## Triticum aestivum LOC123054987 Fibronectin type III-like domain-containing protein [A0A3B6DMR3]

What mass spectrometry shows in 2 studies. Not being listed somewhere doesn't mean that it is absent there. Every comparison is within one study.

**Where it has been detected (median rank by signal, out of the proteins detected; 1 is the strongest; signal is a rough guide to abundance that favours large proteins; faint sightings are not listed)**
• leaf; rank 2300 of 4100 (1 study)
• root; rank 3400 of 6100 (1 study)

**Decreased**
• leaves of hydroponically grown wheat seedlings (cultivar Leningradskaya 6); drought (20% PEG-6000, 8 days) vs control: 1.5× (n=3)